== Proteins labelled near serine-129-phosphorylated alpha-synuclein in formalin-fixed brain sections from human synucleinopathy cases ==

Brain sections from people with Parkinson's disease or dementia with Lewy bodies were stained with an antibody against alpha-synuclein phosphorylated at serine 129. This modified form marks Lewy bodies and Lewy neurites. A peroxidase-driven biotin-tyramide reaction tagged nearby proteins, which were captured on streptavidin and identified by mass spectrometry. Sections processed without the primary antibody measure background labelling.

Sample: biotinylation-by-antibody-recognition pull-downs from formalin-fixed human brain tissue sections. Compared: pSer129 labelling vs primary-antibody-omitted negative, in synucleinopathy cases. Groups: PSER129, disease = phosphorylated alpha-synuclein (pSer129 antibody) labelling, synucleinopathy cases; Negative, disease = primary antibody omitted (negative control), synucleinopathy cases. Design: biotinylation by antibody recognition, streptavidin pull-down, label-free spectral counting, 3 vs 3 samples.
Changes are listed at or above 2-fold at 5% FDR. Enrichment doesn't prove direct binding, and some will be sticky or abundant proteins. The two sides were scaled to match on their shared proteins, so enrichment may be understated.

Of 531 proteins tested, 7 were enriched.

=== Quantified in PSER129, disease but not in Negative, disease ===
gene_or_accession	replicates_detected
17986283	3/3
1016841067	3/3
5803011	3/3
1395168531	3/3
291575128	3/3
312283701	3/3
7019519	3/3

Seven proteins pass the test for enrichment. They include proSAAS, a neuroendocrine chaperone-like peptide precursor, as well as CaMKII and abundant glycolytic and cytoskeletal proteins. Alpha-synuclein itself is not detected among the enriched proteins, so the list may partly reflect labelling of abundant neuronal cytosol rather than Lewy pathology alone.